Title: Saccharomyces cerevisiae TCD2 – tRNA threonylcarbamoyladenosine dehydratase 2

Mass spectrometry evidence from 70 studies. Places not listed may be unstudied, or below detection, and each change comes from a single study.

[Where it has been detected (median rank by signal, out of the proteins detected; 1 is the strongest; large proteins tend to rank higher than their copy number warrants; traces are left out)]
- cultured cells: rank 1400 of 3500 (56 studies, middle half 1200 to 1700)
- meiotic cells: rank 1800 of 2600 (1 study)

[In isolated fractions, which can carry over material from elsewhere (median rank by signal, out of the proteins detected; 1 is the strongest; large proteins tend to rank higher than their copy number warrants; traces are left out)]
- cultured cells, mitochondria: rank 300 of 2700 (6 studies, 190 to 670)
- cultured cells, vacuolar membrane: rank 350 of 2600 (1 study)
- cultured cells, carbonate-washed membranes: rank 450 of 2900 (1 study)
- cultured cells, insoluble fraction: rank 570 of 3000 (2 studies, 510 to 640)
- cultured cells, 3,000 g pellet: rank 650 of 3900 (1 study)
- cultured cells, 1,000 g pellet: rank 720 of 3900 (1 study)
- cultured cells, nucleus: rank 740 of 3400 (2 studies, 510 to 970)
- cultured cells, crude membranes: rank 990 of 3500 (1 study)

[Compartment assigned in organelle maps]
- mitochondrion: yeast cells

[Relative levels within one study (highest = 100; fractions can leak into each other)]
- fractions of cultured cells: ER membranes, Rtn1 immunoisolation 100, carbonate-washed membranes 89, crude membranes 42, whole 27
- fractions of cultured cells: 100 kDa filter retentate 100, 30 kDa filter retentate 3, 50 kDa filter retentate 3
- fractions of cultured cells: 3,000 g pellet 100, 1,000 g pellet 82, 6,000 g pellet 27, 12,000 g pellet 1

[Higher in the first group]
- Saccharomyces cerevisiae chemostat cultures at dilution rate 0.2 per hour | nitrogen limitation (C/N 50) vs carbon limitation | 1.6× (n=2)

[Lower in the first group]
- clarified lysate of Saccharomyces cerevisiae BY4742 cells from log-phase culture | desiccated and rehydrated soluble fraction vs total lysate | 2.4× (n=3)

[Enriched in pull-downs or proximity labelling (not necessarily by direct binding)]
- streptavidin pull-downs from Saccharomyces cerevisiae cells overexpressing Pex3 under the TEF1 promoter, grown in YPAD with biotin | Pex3-TurboID pull-down vs control without TurboID, both with 100 µM biotin for 3 h | quantified only in Pex3-TurboID (n=3)
- streptavidin pull-downs of biotinylated proteins from isolated mitochondria of Saccharomyces cerevisiae | intermembrane space APEX vs no APEX, wild type | quantified only in WT IMS-APEX (n=4)

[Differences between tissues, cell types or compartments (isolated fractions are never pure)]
- Saccharomyces cerevisiae cells expressing Elo3 bait grown in SCD complete medium | Elo3-isolated ER membranes vs whole cell lysate | 5.3× higher (n=3)
- Saccharomyces cerevisiae cells expressing Rtn1 bait grown in SCD complete medium | Rtn1-isolated ER membranes vs whole cell lysate | 5.8× higher (n=3)

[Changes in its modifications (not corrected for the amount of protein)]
- S52 phosphorylation (P36101): Saccharomyces cerevisiae cells grown in SD medium | 8 days of starvation vs exponential growth, both untreated | 9.8× higher (n=3)
- S52 phosphorylation (P36101): Saccharomyces cerevisiae cells grown in SD medium | heat shock vs exponential growth, both untreated | 2.8× higher (n=3)